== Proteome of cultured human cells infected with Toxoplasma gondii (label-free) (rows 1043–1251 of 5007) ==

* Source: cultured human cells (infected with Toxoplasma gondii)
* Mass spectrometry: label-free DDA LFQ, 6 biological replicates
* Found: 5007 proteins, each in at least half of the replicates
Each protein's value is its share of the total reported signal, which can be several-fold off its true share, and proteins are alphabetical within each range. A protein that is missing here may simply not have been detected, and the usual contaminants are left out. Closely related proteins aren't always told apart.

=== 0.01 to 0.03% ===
symbol	name	matched species
ACOT7	Cytosolic acyl coenzyme A thioester hydrolase	Homo sapiens
ACTR1A	Alpha-centractin	Homo sapiens
ACTR3	Actin-related protein 3	Homo sapiens
ADI1	Acireductone dioxygenase	Homo sapiens
AGK	Acylglycerol kinase, mitochondrial	Homo sapiens
AGPS	Alkyldihydroxyacetonephosphate synthase, peroxisomal	Homo sapiens
AHNAK	Neuroblast differentiation-associated protein AHNAK	Homo sapiens
AK4	Adenylate kinase 4, mitochondrial	Homo sapiens
ALDH1B1	Aldehyde dehydrogenase X, mitochondrial	Homo sapiens
ALDH2	Aldehyde dehydrogenase, mitochondrial	Homo sapiens
AP1B1	AP-1 complex subunit beta-1	Homo sapiens
ARPC4	Actin-related protein 2/3 complex subunit 4	Homo sapiens
ATP5MG	ATP synthase F(0) complex subunit g, mitochondrial	Homo sapiens
ATP5PB	ATP synthase peripheral stalk subunit b, mitochondrial	Homo sapiens
BAG6	Large proline-rich protein BAG6	Homo sapiens
BMS1	Ribosome biogenesis protein BMS1 homolog	Homo sapiens
BPNT1	3'(2'),5'-bisphosphate nucleotidase 1	Homo sapiens
BYSL	Bystin	Homo sapiens
CALD1	Caldesmon	Homo sapiens
CARS1	Cysteine--tRNA ligase, cytoplasmic	Homo sapiens
CCAR1	Cell division cycle and apoptosis regulator protein 1	Homo sapiens
CCDC47	PAT complex subunit CCDC47	Homo sapiens
CCDC86	Coiled-coil domain-containing protein 86	Homo sapiens
CDC42	Cell division control protein 42 homolog	Homo sapiens
CDK4	Cyclin-dependent kinase 4	Homo sapiens
CHMP4B	Charged multivesicular body protein 4b	Homo sapiens
CKS1B	Cyclin-dependent kinases regulatory subunit 1	Homo sapiens
CKS2	Cyclin-dependent kinases regulatory subunit 2	Homo sapiens
CLPB	Mitochondrial disaggregase	Homo sapiens
CLPX	ATP-dependent clpX-like chaperone, mitochondrial	Homo sapiens
CLUH	Clustered mitochondria protein homolog	Homo sapiens
CMPK1	UMP-CMP kinase	Homo sapiens
CNBP	CCHC-type zinc finger nucleic acid binding protein	Homo sapiens
CNPY2	Protein canopy homolog 2	Homo sapiens
COA3	Cytochrome c oxidase assembly factor 3 homolog, mitochondrial	Homo sapiens
COA7	Cytochrome c oxidase assembly factor 7	Homo sapiens
COPB1	Coatomer subunit beta	Homo sapiens
COPG1	Coatomer subunit gamma-1	Homo sapiens
COPS4	COP9 signalosome complex subunit 4	Homo sapiens
COX7C	Cytochrome c oxidase subunit 7C, mitochondrial	Homo sapiens
CPSF6	Cleavage and polyadenylation specificity factor subunit 6	Homo sapiens
CPSF7	Cleavage and polyadenylation specificity factor subunit 7	Homo sapiens
CSNK2B	Casein kinase II subunit beta	Homo sapiens
CUL1	Cullin-1	Homo sapiens
CYB5R3	NADH-cytochrome b5 reductase 3	Homo sapiens
DDOST	Dolichyl-diphosphooligosaccharide--protein glycosyltransferase 48 kDa subunit	Homo sapiens
DDX23	Probable ATP-dependent RNA helicase DDX23	Homo sapiens
DDX24	ATP-dependent RNA helicase DDX24	Homo sapiens
DDX56	Probable ATP-dependent RNA helicase DDX56	Homo sapiens
DFFA	DNA fragmentation factor subunit alpha	Homo sapiens
DHFR	Dihydrofolate reductase	Homo sapiens
DIAPH1	Protein diaphanous homolog 1	Homo sapiens
DNM2	Dynamin-2	Homo sapiens
DNPH1	5-hydroxymethyl-dUMP N-hydrolase	Homo sapiens
DRG1	Developmentally-regulated GTP-binding protein 1	Homo sapiens
EIF3J	Eukaryotic translation initiation factor 3 subunit J	Homo sapiens
EIF3L	Eukaryotic translation initiation factor 3 subunit L	Homo sapiens
ELOB	Elongin-B	Homo sapiens
ENY2	Transcription and mRNA export factor ENY2	Homo sapiens
ESF1	ESF1 homolog	Homo sapiens
ESYT1	Extended synaptotagmin-1	Homo sapiens
EXOSC10	Exosome complex component 10	Homo sapiens
FIP1L1	Pre-mRNA 3'-end-processing factor FIP1	Homo sapiens
GATAD2A	Transcriptional repressor p66-alpha	Homo sapiens
GIGYF2	GRB10-interacting GYF protein 2	Homo sapiens
GNAI3	Guanine nucleotide-binding protein G(i) subunit alpha-3	Homo sapiens
GOLGB1	Golgin subfamily B member 1	Homo sapiens
GPATCH4	G patch domain-containing protein 4	Homo sapiens
GPKOW	G-patch domain and KOW motifs-containing protein	Homo sapiens
GRB2	Growth factor receptor-bound protein 2	Homo sapiens
GTF2F1	General transcription factor IIF subunit 1	Homo sapiens
GTF2F2	General transcription factor IIF subunit 2	Homo sapiens
GTPBP1	GTP-binding protein 1	Homo sapiens
H1-0	Histone H1.0	Homo sapiens
H2AC21	Histone H2A type 2-B	Homo sapiens
H2BC26	Histone H2B type 3-B	Homo sapiens
HDAC1	Histone deacetylase 1	Homo sapiens
HDGFL2	Hepatoma-derived growth factor-related protein 2	Homo sapiens
HINT2	Adenosine 5'-monophosphoramidase HINT2	Homo sapiens
HK1	Hexokinase-1	Homo sapiens
HYPK	Huntingtin-interacting protein K	Homo sapiens
IDH1	Isocitrate dehydrogenase [NADP] cytoplasmic	Homo sapiens
IDH3A	Isocitrate dehydrogenase [NAD] subunit alpha, mitochondrial	Homo sapiens
IGF2BP3	Insulin-like growth factor 2 mRNA-binding protein 3	Homo sapiens
IPO4	Importin-4	Homo sapiens
IPO7	Importin-7	Homo sapiens
KRR1	KRR1 small subunit processome component homolog	Homo sapiens
LSM6	U6 snRNA-associated Sm-like protein LSm6	Homo sapiens
MCCC2	Methylcrotonoyl-CoA carboxylase beta chain, mitochondrial	Homo sapiens
MCMBP	Mini-chromosome maintenance complex-binding protein	Homo sapiens
MRPL14	Large ribosomal subunit protein uL14m	Homo sapiens
MRPL17	Large ribosomal subunit protein bL17m	Homo sapiens
MRPL22	Large ribosomal subunit protein uL22m	Homo sapiens
MRPL3	Large ribosomal subunit protein uL3m	Homo sapiens
MRPL43	Large ribosomal subunit protein mL43	Homo sapiens
MRPS18A	Large ribosomal subunit protein mL66	Homo sapiens
MRPS22	Small ribosomal subunit protein mS22	Homo sapiens
MRPS26	Small ribosomal subunit protein mS26	Homo sapiens
MRPS34	Small ribosomal subunit protein mS34	Homo sapiens
MSH2	DNA mismatch repair protein Msh2	Homo sapiens
MTDH	Protein LYRIC	Homo sapiens
NCAPH	Condensin complex subunit 2	Homo sapiens
NDUFA8	NADH dehydrogenase [ubiquinone] 1 alpha subcomplex subunit 8	Homo sapiens
NDUFAF4	NADH dehydrogenase [ubiquinone] 1 alpha subcomplex assembly factor 4	Homo sapiens
NDUFS1	NADH-ubiquinone oxidoreductase 75 kDa subunit, mitochondrial	Homo sapiens
NDUFV1	NADH dehydrogenase [ubiquinone] flavoprotein 1, mitochondrial	Homo sapiens
NHERF1	Na(+)/H(+) exchange regulatory cofactor NHE-RF1	Homo sapiens
NIFK	MKI67 FHA domain-interacting nucleolar phosphoprotein	Homo sapiens
NNT	NAD(P) transhydrogenase, mitochondrial	Homo sapiens
NOP14	Nucleolar protein 14	Homo sapiens
NOP16	Nucleolar protein 16	Homo sapiens
NOP53	Ribosome biogenesis protein NOP53	Homo sapiens
NUCKS1	Nuclear ubiquitous casein and cyclin-dependent kinase substrate 1	Homo sapiens
NUTF2	Nuclear transport factor 2	Homo sapiens
OGT	UDP-N-acetylglucosamine--peptide N-acetylglucosaminyltransferase 110 kDa subunit	Homo sapiens
PAFAH1B3	Platelet-activating factor acetylhydrolase IB subunit alpha1	Homo sapiens
PAK2	Serine/threonine-protein kinase PAK 2	Homo sapiens
PFDN1	Prefoldin subunit 1	Homo sapiens
PFKP	ATP-dependent 6-phosphofructokinase, platelet type	Homo sapiens
PFN2	Profilin	Homo sapiens
PGM1	Phosphoglucomutase-1	Homo sapiens
PIN4	Peptidyl-prolyl cis-trans isomerase NIMA-interacting 4	Homo sapiens
PKN2	Serine/threonine-protein kinase N2	Homo sapiens
PLIN3	Perilipin-3	Homo sapiens
PLRG1	Pleiotropic regulator 1	Homo sapiens
POLR2B	DNA-directed RNA polymerase II subunit RPB2	Homo sapiens
PPIH	Peptidyl-prolyl cis-trans isomerase H	Homo sapiens
PPP1CA	Serine/threonine-protein phosphatase PP1-alpha catalytic subunit	Homo sapiens
PPP1R12A	Protein phosphatase 1 regulatory subunit 12A	Homo sapiens
PPP1R8	Nuclear inhibitor of protein phosphatase 1	Homo sapiens
PPP5C	Serine/threonine-protein phosphatase 5	Homo sapiens
PQBP1	Polyglutamine-binding protein 1	Homo sapiens
PRMT1	Protein arginine N-methyltransferase 1	Homo sapiens
PRPF4	U4/U6 small nuclear ribonucleoprotein Prp4	Homo sapiens
PRPF40A	Pre-mRNA-processing factor 40 homolog A	Homo sapiens
PRPSAP2	Phosphoribosyl pyrophosphate synthase-associated protein 2	Homo sapiens
PSMB7	Proteasome subunit beta type-7	Homo sapiens
PSMD10	26S proteasome non-ATPase regulatory subunit 10	Homo sapiens
PSMD13	26S proteasome non-ATPase regulatory subunit 13	Homo sapiens
QARS1	Glutamine--tRNA ligase	Homo sapiens
RAB1B	Ras-related protein Rab-1B	Homo sapiens
RAE1	mRNA export factor RAE1	Homo sapiens
RBM15	RNA-binding protein 15	Homo sapiens
RBM34	RNA-binding protein 34	Homo sapiens
RFC4	Replication factor C subunit 4	Homo sapiens
RIF1	Telomere-associated protein RIF1	Homo sapiens
RNF20	E3 ubiquitin-protein ligase BRE1A	Homo sapiens
RNPEP	Aminopeptidase B	Homo sapiens
RPA3	Replication protein A 14 kDa subunit	Homo sapiens
RRM1	Ribonucleoside-diphosphate reductase large subunit	Homo sapiens
SART1	U4/U6.U5 tri-snRNP-associated protein 1	Homo sapiens
SART3	Spliceosome associated factor 3, U4/U6 recycling protein	Homo sapiens
SKP1	S-phase kinase-associated protein 1	Homo sapiens
SLC25A13	Electrogenic aspartate/glutamate antiporter SLC25A13, mitochondrial	Homo sapiens
SLK	STE20-like serine/threonine-protein kinase	Homo sapiens
SMARCA4	SWI/SNF-related matrix-associated actin-dependent regulator of chromatin subfamily A member 4	Homo sapiens
SNRPB2	U2 small nuclear ribonucleoprotein B''	Homo sapiens
SNX5	Sorting nexin-5	Homo sapiens
SORD	Sorbitol dehydrogenase	Homo sapiens
SPAG9	C-Jun-amino-terminal kinase-interacting protein 4	Homo sapiens
SRM	Spermidine synthase	Homo sapiens
SRP54	Signal recognition particle subunit SRP54	Homo sapiens
SRSF11	Serine/arginine-rich splicing factor 11	Homo sapiens
SUGT1	Protein SGT1 homolog	Homo sapiens
TBCB	Tubulin-folding cofactor B	Homo sapiens
TGGT1_201780	Microneme protein MIC2	Toxoplasma gondii
TGGT1_205558	NAC domain-containing protein	Toxoplasma gondii
TGGT1_213350	Ribosomal protein RPS15	Toxoplasma gondii
TGGT1_215980	Transmembrane protein	Toxoplasma gondii
TGGT1_219540	Alanine--tRNA ligase	Toxoplasma gondii
TGGT1_227600	Ribosomal protein RPL34	Toxoplasma gondii
TGGT1_232440	Brf1p family coiled coil protein	Toxoplasma gondii
TGGT1_238050	Nuclease and tudor domain-containing protein	Toxoplasma gondii
TGGT1_238250	60S ribosomal protein L36	Toxoplasma gondii
TGGT1_239760	Large ribosomal subunit protein eL22	Toxoplasma gondii
TGGT1_245680	Ribosomal protein RPL21	Toxoplasma gondii
TGGT1_248340	GTP-binding nuclear protein	Toxoplasma gondii
TGGT1_250710	Microneme protein MIC10	Toxoplasma gondii
TGGT1_251780	Heat shock protein	Toxoplasma gondii
TGGT1_261240	Histone H3	Toxoplasma gondii
TGGT1_275810	Ribosomal protein RPS10	Toxoplasma gondii
TGGT1_284560	Ribosomal protein RPL9	Toxoplasma gondii
TGGT1_289530	Ribosomal protein RPL19	Toxoplasma gondii
TGGT1_294200	Glucose-6-phosphate 1-dehydrogenase	Toxoplasma gondii
TGGT1_313630	Amine-terminal region of chorein, A TM vesicle-mediated sorter	Toxoplasma gondii
TGGT1_317720	Putative eukaryotic translation initiation factor 3 subunit 7	Toxoplasma gondii
TGGT1_321680	Hyaluronan/mRNA-binding protein domain-containing protein	Toxoplasma gondii
TJP1	Tight junction protein 1	Homo sapiens
TMED10	Transmembrane emp24 domain-containing protein 10	Homo sapiens
TOMM5	Mitochondrial import receptor subunit TOM5 homolog	Homo sapiens
TOMM6	Mitochondrial import receptor subunit TOM6 homolog	Homo sapiens
TPD52L2	Tumor protein D54	Homo sapiens
TSN	Translin	Homo sapiens
TXLNG	Gamma-taxilin	Homo sapiens
TXNL1	Thioredoxin-like protein 1	Homo sapiens
UCHL5	Ubiquitin carboxyl-terminal hydrolase isozyme L5	Homo sapiens
UHRF1	E3 ubiquitin-protein ligase UHRF1	Homo sapiens
USP5	Ubiquitin carboxyl-terminal hydrolase 5	Homo sapiens
VAPA	Vesicle-associated membrane protein-associated protein A	Homo sapiens
VAT1	Synaptic vesicle membrane protein VAT-1 homolog	Homo sapiens
WDR5	WD repeat-containing protein 5	Homo sapiens
XPO1	Exportin-1	Homo sapiens
YBX3	Y-box-binding protein 3	Homo sapiens
ZC3H11A	Zinc finger CCCH domain-containing protein 11A	Homo sapiens
ZC3H14	Zinc finger CCCH domain-containing protein 14	Homo sapiens
ZC3H15	Zinc finger CCCH domain-containing protein 15	Homo sapiens
ZC3HAV1	Zinc finger CCCH-type antiviral protein 1	Homo sapiens
ZFR	Zinc finger RNA-binding protein	Homo sapiens
ZRANB2	Zinc finger Ran-binding domain-containing protein 2	Homo sapiens